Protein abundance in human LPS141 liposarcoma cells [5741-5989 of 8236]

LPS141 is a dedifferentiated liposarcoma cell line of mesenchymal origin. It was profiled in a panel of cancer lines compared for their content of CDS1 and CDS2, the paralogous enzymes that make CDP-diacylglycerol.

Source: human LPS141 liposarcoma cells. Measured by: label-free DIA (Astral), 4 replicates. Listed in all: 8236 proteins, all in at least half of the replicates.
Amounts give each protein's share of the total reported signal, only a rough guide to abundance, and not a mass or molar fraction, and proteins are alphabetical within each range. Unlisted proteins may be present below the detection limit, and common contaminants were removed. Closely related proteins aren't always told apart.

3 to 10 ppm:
{"gene": "ABAT", "accession": "P80404", "protein": "4-aminobutyrate aminotransferase, mitochondrial"}
{"gene": "ABCB10", "accession": "Q9NRK6", "protein": "ATP-binding cassette sub-family B member 10, mitochondrial"}
{"gene": "ABCB8", "accession": "Q9NUT2", "protein": "Mitochondrial potassium channel ATP-binding subunit"}
{"gene": "ABHD13", "accession": "Q7L211", "protein": "Protein ABHD13"}
{"gene": "AFAP1L1", "accession": "Q8TED9", "protein": "Actin filament-associated protein 1-like 1"}
{"gene": "AJUBA", "accession": "Q96IF1", "protein": "LIM domain-containing protein ajuba"}
{"gene": "AKR1C3", "accession": "P42330", "protein": "Aldo-keto reductase family 1 member C3"}
{"gene": "AKR1C4/AKR1C3/AKR1C2/…", "accession": "P17516", "protein": "Aldo-keto reductase family 1 member C4"}
{"gene": "ALKBH8", "accession": "Q96BT7", "protein": "tRNA (carboxymethyluridine(34)-5-O)-methyltransferase ALKBH8"}
{"gene": "ANGEL2", "accession": "Q5VTE6", "protein": "Protein angel homolog 2"}
{"gene": "ANKZF1", "accession": "Q9H8Y5", "protein": "tRNA endonuclease ANKZF1"}
{"gene": "AP4B1", "accession": "Q9Y6B7", "protein": "AP-4 complex subunit beta-1"}
{"gene": "AP5Z1", "accession": "O43299", "protein": "AP-5 complex subunit zeta-1"}
{"gene": "ARFRP1", "accession": "Q13795", "protein": "ADP-ribosylation factor-related protein 1"}
{"gene": "ARHGAP10", "accession": "A1A4S6", "protein": "Rho GTPase-activating protein 10"}
{"gene": "ARL14EP", "accession": "Q8N8R7", "protein": "ARL14 effector protein"}
{"gene": "ARL5B", "accession": "Q96KC2", "protein": "ADP-ribosylation factor-like protein 5B"}
{"gene": "ARSA", "accession": "P15289", "protein": "Arylsulfatase A"}
{"gene": "ASB6", "accession": "Q9NWX5", "protein": "Ankyrin repeat and SOCS box protein 6"}
{"gene": "ASB8", "accession": "Q9H765", "protein": "Ankyrin repeat and SOCS box protein 8"}
{"gene": "ATE1", "accession": "O95260", "protein": "Arginyl-tRNA--protein transferase 1"}
{"gene": "ATG2B", "accession": "Q96BY7", "protein": "Autophagy-related protein 2 homolog B"}
{"gene": "ATL1", "accession": "Q8WXF7", "protein": "Atlastin-1"}
{"gene": "ATN1", "accession": "P54259", "protein": "Atrophin-1"}
{"gene": "ATP11A", "accession": "P98196", "protein": "Phospholipid-transporting ATPase IH"}
{"gene": "ATP1A3", "accession": "P13637", "protein": "Sodium/potassium-transporting ATPase subunit alpha-3"}
{"gene": "BECN1", "accession": "Q14457", "protein": "Beclin-1"}
{"gene": "BLOC1S6", "accession": "Q9UL45", "protein": "Biogenesis of lysosome-related organelles complex 1 subunit 6"}
{"gene": "BLTP2", "accession": "Q14667", "protein": "Bridge-like lipid transfer protein family member 2"}
{"gene": "BLTP3A", "accession": "Q6BDS2", "protein": "Bridge-like lipid transfer protein family member 3A"}
{"gene": "C11orf54", "accession": "Q9H0W9", "protein": "Ester hydrolase C11orf54"}
{"gene": "C19orf47", "accession": "Q8N9M1", "protein": "Uncharacterized protein C19orf47"}
{"gene": "C6orf89", "accession": "Q6UWU4", "protein": "Bombesin receptor-activated protein C6orf89"}
{"gene": "CARD19", "accession": "Q96LW7", "protein": "Caspase recruitment domain-containing protein 19"}
{"gene": "CCDC71L", "accession": "Q8N9Z2", "protein": "Coiled-coil domain-containing protein 71L"}
{"gene": "CCHCR1", "accession": "Q8TD31", "protein": "Coiled-coil alpha-helical rod protein 1"}
{"gene": "CHEK2", "accession": "O96017", "protein": "Serine/threonine-protein kinase Chk2"}
{"gene": "CIB1", "accession": "Q99828", "protein": "Calcium and integrin-binding protein 1"}
{"gene": "CLU", "accession": "P10909", "protein": "Clusterin"}
{"gene": "COLEC12", "accession": "Q5KU26", "protein": "Collectin-12"}
{"gene": "CPA4", "accession": "Q9UI42", "protein": "Carboxypeptidase A4"}
{"gene": "CPEB4", "accession": "Q17RY0", "protein": "Cytoplasmic polyadenylation element-binding protein 4"}
{"gene": "CPNE8", "accession": "Q86YQ8", "protein": "Copine-8"}
{"gene": "CRBN", "accession": "Q96SW2", "protein": "Protein cereblon"}
{"gene": "CRTC2", "accession": "Q53ET0", "protein": "CREB-regulated transcription coactivator 2"}
{"gene": "CYTH1", "accession": "Q15438", "protein": "Cytohesin-1"}
{"gene": "CYTH2", "accession": "Q99418", "protein": "Cytohesin-2"}
{"gene": "DCAF6", "accession": "Q58WW2", "protein": "DDB1- and CUL4-associated factor 6"}
{"gene": "DCUN1D3", "accession": "Q8IWE4", "protein": "DCN1-like protein 3"}
{"gene": "DDX11/DDX11L8", "accession": "Q96FC9", "protein": "ATP-dependent DNA helicase DDX11"}
{"gene": "DEF6", "accession": "Q9H4E7", "protein": "Differentially expressed in FDCP 6 homolog"}
{"gene": "DENND3", "accession": "A2RUS2", "protein": "DENN domain-containing protein 3"}
{"gene": "DHTKD1", "accession": "Q96HY7", "protein": "2-oxoadipate dehydrogenase complex component E1"}
{"gene": "DIPK2A", "accession": "Q8NDZ4", "protein": "Divergent protein kinase domain 2A"}
{"gene": "DNAAF2", "accession": "Q9NVR5", "protein": "Protein kintoun"}
{"gene": "DPY19L4", "accession": "Q7Z388", "protein": "Probable C-mannosyltransferase DPY19L4"}
{"gene": "DUSP1", "accession": "P28562", "protein": "Dual specificity protein phosphatase 1"}
{"gene": "DYM", "accession": "Q7RTS9", "protein": "Dymeclin"}
{"gene": "DYNC2H1", "accession": "Q8NCM8", "protein": "Cytoplasmic dynein 2 heavy chain 1"}
{"gene": "E2F3", "accession": "O00716", "protein": "Transcription factor E2F3"}
{"gene": "EFEMP1", "accession": "Q12805", "protein": "EGF-containing fibulin-like extracellular matrix protein 1"}
{"gene": "ELK3", "accession": "P41970", "protein": "ETS domain-containing protein Elk-3"}
{"gene": "ELMO1", "accession": "Q92556", "protein": "Engulfment and cell motility protein 1"}
{"gene": "ENC1", "accession": "O14682", "protein": "Ectoderm-neural cortex protein 1"}
{"gene": "EPB41L1", "accession": "Q9H4G0", "protein": "Band 4.1-like protein 1"}
{"gene": "EPB41L5", "accession": "Q9HCM4", "protein": "Band 4.1-like protein 5"}
{"gene": "ESS2", "accession": "Q96DF8", "protein": "Splicing factor ESS-2 homolog"}
{"gene": "EXTL3", "accession": "O43909", "protein": "Exostosin-like 3"}
{"gene": "FAM234A", "accession": "Q9H0X4", "protein": "Protein FAM234A"}
{"gene": "FBXL14", "accession": "Q8N1E6", "protein": "F-box/LRR-repeat protein 14"}
{"gene": "FBXO9", "accession": "Q9UK97", "protein": "F-box only protein 9"}
{"gene": "FERMT1", "accession": "Q9BQL6", "protein": "Fermitin family homolog 1"}
{"gene": "FGFR1OP2", "accession": "Q9NVK5", "protein": "FGFR1 oncogene partner 2"}
{"gene": "FMC1", "accession": "Q96HJ9", "protein": "Protein FMC1 homolog"}
{"gene": "GALNS", "accession": "P34059", "protein": "N-acetylgalactosamine-6-sulfatase"}
{"gene": "GARIN5B", "accession": "Q8N5Q1", "protein": "Golgi-associated RAB2 interactor protein 5B"}
{"gene": "GATC", "accession": "O43716", "protein": "Glutamyl-tRNA(Gln) amidotransferase subunit C, mitochondrial"}
{"gene": "GDPD1", "accession": "Q8N9F7", "protein": "Lysophospholipase D GDPD1"}
{"gene": "GDPGP1", "accession": "Q6ZNW5", "protein": "GDP-D-glucose phosphorylase 1"}
{"gene": "GLRX2", "accession": "Q9NS18", "protein": "Glutaredoxin-2, mitochondrial"}
{"gene": "GMEB2", "accession": "Q9UKD1", "protein": "Glucocorticoid modulatory element-binding protein 2"}
{"gene": "GRK3", "accession": "P35626", "protein": "G protein-coupled receptor kinase 3"}
{"gene": "GTPBP6", "accession": "O43824", "protein": "Putative GTP-binding protein 6"}
{"gene": "HDAC4", "accession": "P56524", "protein": "Histone deacetylase 4"}
{"gene": "HDHD2", "accession": "Q9H0R4", "protein": "Haloacid dehalogenase-like hydrolase domain-containing protein 2"}
{"gene": "HECTD3", "accession": "Q5T447", "protein": "E3 ubiquitin-protein ligase HECTD3"}
{"gene": "HINT3", "accession": "Q9NQE9", "protein": "Adenosine 5'-monophosphoramidase HINT3"}
{"gene": "HMG20B", "accession": "Q9P0W2", "protein": "SWI/SNF-related matrix-associated actin-dependent regulator of chromatin subfamily E member 1-related"}
{"gene": "HPS3", "accession": "Q969F9", "protein": "BLOC-2 complex member HPS3"}
{"gene": "ICE2", "accession": "Q659A1", "protein": "Little elongation complex subunit 2"}
{"gene": "IKBKB", "accession": "O14920", "protein": "Inhibitor of nuclear factor kappa-B kinase subunit beta"}
{"gene": "IRAK4", "accession": "Q9NWZ3", "protein": "Interleukin-1 receptor-associated kinase 4"}
{"gene": "ITPR1", "accession": "Q14643", "protein": "Inositol 1,4,5-trisphosphate-gated calcium channel ITPR1"}
{"gene": "KAT8", "accession": "Q9H7Z6", "protein": "Histone acetyltransferase KAT8"}
{"gene": "KATNA1", "accession": "O75449", "protein": "Katanin p60 ATPase-containing subunit A1"}
{"gene": "KATNAL1", "accession": "Q9BW62", "protein": "Katanin p60 ATPase-containing subunit A-like 1"}
{"gene": "KDM3A", "accession": "Q9Y4C1", "protein": "Lysine-specific demethylase 3A"}
{"gene": "KDM5C", "accession": "P41229", "protein": "Lysine-specific demethylase 5C"}
{"gene": "KIAA1191", "accession": "Q96A73", "protein": "Putative monooxygenase p33MONOX"}
{"gene": "KIAA1671", "accession": "Q9BY89", "protein": "Uncharacterized protein KIAA1671"}
{"gene": "KIF1C", "accession": "O43896", "protein": "Kinesin-like protein KIF1C"}
{"gene": "KIF5C", "accession": "O60282", "protein": "Kinesin heavy chain isoform 5C"}
{"gene": "KMT2B", "accession": "Q9UMN6", "protein": "Histone-lysine N-methyltransferase 2B"}
{"gene": "L3MBTL3", "accession": "Q96JM7", "protein": "Lethal(3)malignant brain tumor-like protein 3"}
{"gene": "LEF1", "accession": "Q9UJU2", "protein": "Lymphoid enhancer-binding factor 1"}
{"gene": "LETMD1", "accession": "Q6P1Q0", "protein": "LETM1 domain-containing protein 1"}
{"gene": "LIMCH1", "accession": "Q9UPQ0", "protein": "LIM and calponin homology domains-containing protein 1"}
{"gene": "LIX1L", "accession": "Q8IVB5", "protein": "LIX1-like protein"}
{"gene": "MADD", "accession": "Q8WXG6", "protein": "MAP kinase-activating death domain protein"}
{"gene": "MAGED1", "accession": "Q9Y5V3", "protein": "Melanoma-associated antigen D1"}
{"gene": "MAN2C1", "accession": "Q9NTJ4", "protein": "Alpha-mannosidase 2C1"}
{"gene": "MANBAL", "accession": "Q9NQG1", "protein": "Protein MANBAL"}
{"gene": "MAP3K6", "accession": "O95382", "protein": "Mitogen-activated protein kinase kinase kinase 6"}
{"gene": "MARCHF7", "accession": "Q9H992", "protein": "E3 ubiquitin-protein ligase MARCHF7"}
{"gene": "MARF1", "accession": "Q9Y4F3", "protein": "Meiosis regulator and mRNA stability factor 1"}
{"gene": "MARK3", "accession": "P27448", "protein": "MAP/microtubule affinity-regulating kinase 3"}
{"gene": "MBLAC2", "accession": "Q68D91", "protein": "Acyl-coenzyme A thioesterase MBLAC2"}
{"gene": "MON1B", "accession": "Q7L1V2", "protein": "Vacuolar fusion protein MON1 homolog B"}
{"gene": "MRPS10", "accession": "P82664", "protein": "Small ribosomal subunit protein uS10m"}
{"gene": "MSRB2", "accession": "Q9Y3D2", "protein": "Methionine-R-sulfoxide reductase B2, mitochondrial"}
{"gene": "MTF2", "accession": "Q9Y483", "protein": "Metal-response element-binding transcription factor 2"}
{"gene": "MTHFR", "accession": "P42898", "protein": "Methylenetetrahydrofolate reductase (NADPH)"}
{"gene": "MXRA7", "accession": "P84157", "protein": "Matrix-remodeling-associated protein 7"}
{"gene": "MYO9A", "accession": "B2RTY4", "protein": "Unconventional myosin-IXa"}
{"gene": "NAV1", "accession": "Q8NEY1", "protein": "Neuron navigator 1"}
{"gene": "NCOA3", "accession": "Q9Y6Q9", "protein": "Nuclear receptor coactivator 3"}
{"gene": "NDRG2", "accession": "Q9UN36", "protein": "Protein NDRG2"}
{"gene": "NECTIN3", "accession": "Q9NQS3", "protein": "Nectin-3"}
{"gene": "NFKBIE", "accession": "O00221", "protein": "NF-kappa-B inhibitor epsilon"}
{"gene": "NFRKB", "accession": "Q6P4R8", "protein": "Nuclear factor related to kappa-B-binding protein"}
{"gene": "NHERF2", "accession": "Q15599", "protein": "Na(+)/H(+) exchange regulatory cofactor NHE-RF2"}
{"gene": "NHSL1", "accession": "Q5SYE7", "protein": "NHS-like protein 1"}
{"gene": "NKIRAS2", "accession": "Q9NYR9", "protein": "NF-kappa-B inhibitor-interacting Ras-like protein 2"}
{"gene": "NUFIP1", "accession": "Q9UHK0", "protein": "FMR1-interacting protein NUFIP1"}
{"gene": "NUP42", "accession": "O15504", "protein": "Nucleoporin NUP42"}
{"gene": "ORMDL2", "accession": "Q53FV1", "protein": "ORM1-like protein 2"}
{"gene": "PCDHA10", "accession": "Q9Y5I2", "protein": "Protocadherin alpha-10"}
{"gene": "PDGFRB", "accession": "P09619", "protein": "Platelet-derived growth factor receptor beta"}
{"gene": "PDZD8", "accession": "Q8NEN9", "protein": "PDZ domain-containing protein 8"}
{"gene": "PEAK1", "accession": "Q9H792", "protein": "Inactive tyrosine-protein kinase PEAK1"}
{"gene": "PEX26", "accession": "Q7Z412", "protein": "Peroxisome assembly protein 26"}
{"gene": "PFKFB2", "accession": "O60825", "protein": "6-phosphofructo-2-kinase/fructose-2,6-bisphosphatase 2"}
{"gene": "PHC3", "accession": "Q8NDX5", "protein": "Polyhomeotic-like protein 3"}
{"gene": "PIGU", "accession": "Q9H490", "protein": "GPI-anchor transamidase component PIGU"}
{"gene": "PKD2", "accession": "Q13563", "protein": "Polycystin-2"}
{"gene": "PLEKHM2", "accession": "Q8IWE5", "protein": "Pleckstrin homology domain-containing family M member 2"}
{"gene": "PNMA2", "accession": "Q9UL42", "protein": "Paraneoplastic antigen Ma2"}
{"gene": "POLG", "accession": "P54098", "protein": "DNA polymerase subunit gamma-1"}
{"gene": "POLR1E", "accession": "Q9GZS1", "protein": "DNA-directed RNA polymerase I subunit RPA49"}
{"gene": "POLR2D", "accession": "O15514", "protein": "DNA-directed RNA polymerase II subunit RPB4"}
{"gene": "POMGNT1", "accession": "Q8WZA1", "protein": "Protein O-linked-mannose beta-1,2-N-acetylglucosaminyltransferase 1"}
{"gene": "POP7", "accession": "O75817", "protein": "Ribonuclease P protein subunit p20"}
{"gene": "PPM1E", "accession": "Q8WY54", "protein": "Protein phosphatase 1E"}
{"gene": "PRKCZ", "accession": "Q05513", "protein": "Protein kinase C zeta type"}
{"gene": "PRKD3", "accession": "O94806", "protein": "Serine/threonine-protein kinase D3"}
{"gene": "PRR12", "accession": "Q9ULL5", "protein": "Proline-rich protein 12"}
{"gene": "PSMC3IP", "accession": "Q9P2W1", "protein": "Homologous-pairing protein 2 homolog"}
{"gene": "PTPRK", "accession": "Q15262", "protein": "Receptor-type tyrosine-protein phosphatase kappa"}
{"gene": "PUS3", "accession": "Q9BZE2", "protein": "tRNA pseudouridine(38/39) synthase"}
{"gene": "PYCARD", "accession": "Q9ULZ3", "protein": "Apoptosis-associated speck-like protein containing a CARD"}
{"gene": "RAB27B", "accession": "O00194", "protein": "Ras-related protein Rab-27B"}
{"gene": "RAD17", "accession": "O75943", "protein": "Cell cycle checkpoint protein RAD17"}
{"gene": "RAI1", "accession": "Q7Z5J4", "protein": "Retinoic acid-induced protein 1"}
{"gene": "RAP1GAP", "accession": "P47736", "protein": "Rap1 GTPase-activating protein 1"}
{"gene": "RAPGEF6", "accession": "Q8TEU7", "protein": "Rap guanine nucleotide exchange factor 6"}
{"gene": "RBL1", "accession": "P28749", "protein": "Retinoblastoma-like protein 1"}
{"gene": "REL", "accession": "Q04864", "protein": "Proto-oncogene c-Rel"}
{"gene": "RERE", "accession": "Q9P2R6", "protein": "Arginine-glutamic acid dipeptide repeats protein"}
{"gene": "RHPN2", "accession": "Q8IUC4", "protein": "Rhophilin-2"}
{"gene": "RMDN2", "accession": "Q96LZ7", "protein": "Regulator of microtubule dynamics protein 2"}
{"gene": "RNF13", "accession": "O43567", "protein": "E3 ubiquitin-protein ligase RNF13"}
{"gene": "RPAP2", "accession": "Q8IXW5", "protein": "Putative RNA polymerase II subunit B1 CTD phosphatase RPAP2"}
{"gene": "RUFY2", "accession": "Q8WXA3", "protein": "RUN and FYVE domain-containing protein 2"}
{"gene": "SATB2", "accession": "Q9UPW6", "protein": "DNA-binding protein SATB2"}
{"gene": "SDC4", "accession": "P31431", "protein": "Syndecan-4"}
{"gene": "SDR39U1", "accession": "Q9NRG7", "protein": "Epimerase family protein SDR39U1"}
{"gene": "SELENOK", "accession": "Q9Y6D0", "protein": "Selenoprotein K"}
{"gene": "SEPTIN3", "accession": "Q9UH03", "protein": "Neuronal-specific septin-3"}
{"gene": "SETDB1", "accession": "Q15047", "protein": "Histone-lysine N-methyltransferase SETDB1"}
{"gene": "SEZ6L2", "accession": "Q6UXD5", "protein": "Seizure 6-like protein 2"}
{"gene": "SGSH", "accession": "P51688", "protein": "N-sulphoglucosamine sulphohydrolase"}
{"gene": "SH2B1", "accession": "Q9NRF2", "protein": "SH2B adapter protein 1"}
{"gene": "SIGLEC16", "accession": "A6NMB1", "protein": "Sialic acid-binding Ig-like lectin 16"}
{"gene": "SLC12A9", "accession": "Q9BXP2", "protein": "Solute carrier family 12 member 9"}
{"gene": "SLC15A4", "accession": "Q8N697", "protein": "Solute carrier family 15 member 4"}
{"gene": "SLC25A40", "accession": "Q8TBP6", "protein": "Mitochondrial glutathione transporter SLC25A40"}
{"gene": "SLC41A3", "accession": "Q96GZ6", "protein": "Solute carrier family 41 member 3"}
{"gene": "SLC6A15", "accession": "Q9H2J7", "protein": "Sodium-dependent neutral amino acid transporter B(0)AT2"}
{"gene": "SLC7A2", "accession": "P52569", "protein": "Cationic amino acid transporter 2"}
{"gene": "SMG7", "accession": "Q92540", "protein": "Nonsense-mediated mRNA decay factor SMG7"}
{"gene": "SNAPC3", "accession": "Q92966", "protein": "snRNA-activating protein complex subunit 3"}
{"gene": "SNAPIN", "accession": "O95295", "protein": "SNARE-associated protein Snapin"}
{"gene": "SNX11", "accession": "Q9Y5W9", "protein": "Sorting nexin-11"}
{"gene": "SNX33", "accession": "Q8WV41", "protein": "Sorting nexin-33"}
{"gene": "SP2", "accession": "Q02086", "protein": "Transcription factor Sp2"}
{"gene": "SPATA20", "accession": "Q8TB22", "protein": "Spermatogenesis-associated protein 20"}
{"gene": "SPIRE1", "accession": "Q08AE8", "protein": "Protein spire homolog 1"}
{"gene": "SPRYD7", "accession": "Q5W111", "protein": "SPRY domain-containing protein 7"}
{"gene": "STK11IP", "accession": "Q8N1F8", "protein": "Serine/threonine-protein kinase 11-interacting protein"}
{"gene": "STK38L", "accession": "Q9Y2H1", "protein": "Serine/threonine-protein kinase 38-like"}
{"gene": "STX17", "accession": "P56962", "protein": "Syntaxin-17"}
{"gene": "SURF1", "accession": "Q15526", "protein": "Surfeit locus protein 1"}
{"gene": "SYNJ2", "accession": "O15056", "protein": "Synaptojanin-2"}
{"gene": "TADA3", "accession": "O75528", "protein": "Transcriptional adapter 3"}
{"gene": "TAF9", "accession": "Q16594", "protein": "Transcription initiation factor TFIID subunit 9"}
{"gene": "TANGO6", "accession": "Q9C0B7", "protein": "Transport and Golgi organization protein 6 homolog"}
{"gene": "TAOK2", "accession": "Q9UL54", "protein": "Serine/threonine-protein kinase TAO2"}
{"gene": "TBC1D22A", "accession": "Q8WUA7", "protein": "TBC1 domain family member 22A"}
{"gene": "TBC1D25", "accession": "Q3MII6", "protein": "TBC1 domain family member 25"}
{"gene": "TBC1D32", "accession": "Q96NH3", "protein": "Protein broad-minded"}
{"gene": "TBX3", "accession": "O15119", "protein": "T-box transcription factor TBX3"}
{"gene": "TFPT", "accession": "P0C1Z6", "protein": "TCF3 fusion partner"}
{"gene": "TGFBR1", "accession": "P36897", "protein": "TGF-beta receptor type-1"}
{"gene": "TGFBRAP1", "accession": "Q8WUH2", "protein": "Transforming growth factor-beta receptor-associated protein 1"}
{"gene": "THAP11", "accession": "Q96EK4", "protein": "THAP domain-containing protein 11"}
{"gene": "TMED3", "accession": "Q9Y3Q3", "protein": "Transmembrane emp24 domain-containing protein 3"}
{"gene": "TMEM160", "accession": "Q9NX00", "protein": "Transmembrane protein 160"}
{"gene": "TMEM168", "accession": "Q9H0V1", "protein": "Transmembrane protein 168"}
{"gene": "TOX2", "accession": "Q96NM4", "protein": "TOX high mobility group box family member 2"}
{"gene": "TRAM2", "accession": "Q15035", "protein": "Translocating chain-associated membrane protein 2"}
{"gene": "TRPS1", "accession": "Q9UHF7", "protein": "Zinc finger transcription factor Trps1"}
{"gene": "TRUB2", "accession": "O95900", "protein": "Pseudouridylate synthase TRUB2, mitochondrial"}
{"gene": "TSPAN13", "accession": "O95857", "protein": "Tetraspanin-13"}
{"gene": "TTC33", "accession": "Q6PID6", "protein": "Tetratricopeptide repeat protein 33"}
{"gene": "TUBE1", "accession": "Q9UJT0", "protein": "Tubulin epsilon chain"}
{"gene": "UBTD2/UBTD1", "accession": "Q8WUN7", "protein": "Ubiquitin domain-containing protein 2"}
{"gene": "UNC119B", "accession": "A6NIH7", "protein": "Protein unc-119 homolog B"}
{"gene": "URGCP", "accession": "Q8TCY9", "protein": "Up-regulator of cell proliferation"}
{"gene": "URM1", "accession": "Q9BTM9", "protein": "Ubiquitin-related modifier 1"}
{"gene": "USP19", "accession": "O94966", "protein": "Ubiquitin carboxyl-terminal hydrolase 19"}
{"gene": "VMA21", "accession": "Q3ZAQ7", "protein": "Vacuolar ATPase assembly integral membrane protein VMA21"}
{"gene": "VPS50", "accession": "Q96JG6", "protein": "Syndetin"}
{"gene": "VPS8", "accession": "Q8N3P4", "protein": "Vacuolar protein sorting-associated protein 8 homolog"}
{"gene": "WDR4", "accession": "P57081", "protein": "tRNA (guanine-N(7)-)-methyltransferase non-catalytic subunit WDR4"}
{"gene": "WDR91", "accession": "A4D1P6", "protein": "WD repeat-containing protein 91"}
{"gene": "WIPI1", "accession": "Q5MNZ9", "protein": "WD repeat domain phosphoinositide-interacting protein 1"}
{"gene": "WWC2", "accession": "Q6AWC2", "protein": "Protein WWC2"}
{"gene": "XPR1", "accession": "Q9UBH6", "protein": "Solute carrier family 53 member 1"}
{"gene": "YOD1", "accession": "Q5VVQ6", "protein": "Ubiquitin thioesterase OTU1"}
{"gene": "ZBTB21", "accession": "Q9ULJ3", "protein": "Zinc finger and BTB domain-containing protein 21"}
{"gene": "ZBTB7A", "accession": "O95365", "protein": "Zinc finger and BTB domain-containing protein 7A"}
{"gene": "ZEB2", "accession": "O60315", "protein": "Zinc finger E-box-binding homeobox 2"}
{"gene": "ZMYM1", "accession": "Q5SVZ6", "protein": "Zinc finger MYM-type protein 1"}
{"gene": "ZNF106", "accession": "Q9H2Y7", "protein": "Zinc finger protein 106"}
{"gene": "ZNF512B", "accession": "Q96KM6", "protein": "Zinc finger protein 512B"}
{"gene": "ZNF592", "accession": "Q92610", "protein": "Zinc finger protein 592"}
{"gene": "ZNF687", "accession": "Q8N1G0", "protein": "Zinc finger protein 687"}
{"gene": "ZNF768", "accession": "Q9H5H4", "protein": "Zinc finger protein 768"}
{"gene": "ZNRF2", "accession": "Q8NHG8", "protein": "E3 ubiquitin-protein ligase ZNRF2"}